**Metabolites identified in methanol extracts of wild-type Escherichia coli BW25113**

Wild-type Escherichia coli K-12 strain BW25113 cells were extracted with methanol, and the extracts were analysed by untargeted liquid chromatography–tandem mass spectrometry. Compounds were named by matching their fragmentation spectra to reference libraries, so the list covers only a small part of the cell's metabolites. The strain is the parent of the Keio single-gene deletion collection, and it served as the reference for a mutant lacking cutA, which encodes a protein linked to tolerance of divalent metal ions such as copper.

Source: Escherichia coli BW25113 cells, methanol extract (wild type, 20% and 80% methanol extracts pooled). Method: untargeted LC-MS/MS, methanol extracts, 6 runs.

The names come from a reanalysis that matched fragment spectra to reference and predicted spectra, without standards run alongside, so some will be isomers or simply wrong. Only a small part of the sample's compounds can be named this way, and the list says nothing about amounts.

* Pantothenic acid | seen in 6 of 6 runs
* Arginine | seen in 5 of 6 runs
* Lumichrome | seen in 5 of 6 runs
* Riboflavin | seen in 5 of 6 runs
* 3'-Dephosphocoenzyme A | seen in 4 of 6 runs
* Cysteinylglycine | seen in 4 of 6 runs
* N1-Acetylspermidine | seen in 4 of 6 runs
* N8-Acetylspermidine | seen in 4 of 6 runs
* Uric acid | seen in 4 of 6 runs
* gamma-Glutamylalanine | seen in 2 of 6 runs
* Methionine | seen in 2 of 6 runs
* N6-Succinyladenosine | seen in 2 of 6 runs
* Pyridoxal 5'-phosphate | seen in 2 of 6 runs
* pyroGlu-Pro | seen in 2 of 6 runs

Several identifications belong to cofactor metabolism: riboflavin and its breakdown product lumichrome, pyridoxal 5'-phosphate, and pantothenic acid with 3'-dephosphocoenzyme A, a late intermediate on the route to coenzyme A. N1- and N8-acetylspermidine reflect polyamine acetylation, which E. coli uses to limit free spermidine. Small peptides such as pyroGlu-Pro could partly come from a complex growth medium rather than from the cells.